Title: Zea mays ZEAMMB73_Zm00001d019563 Aquaporin PIP2-1 [A0A1D6HYR6]

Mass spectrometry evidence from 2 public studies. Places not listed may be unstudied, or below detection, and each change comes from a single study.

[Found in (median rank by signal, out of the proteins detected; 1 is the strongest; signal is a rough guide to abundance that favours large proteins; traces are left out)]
root (Zea mays with Herbaspirillum seropedicae)  #130 of 1000 (1 study)
leaf  #650 of 1700 (1 study)

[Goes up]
leaves of drought-sensitive popcorn inbred line L61 (Zea mays var. everta) | water stress vs well-watered | 1.6-fold (n=3)

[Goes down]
roots of maize seedlings (var. Dekalb 7815) grown in CaCl2 solution | Herbaspirillum seropedicae HRC54 inoculation vs uninoculated | 1.8-fold (n=3)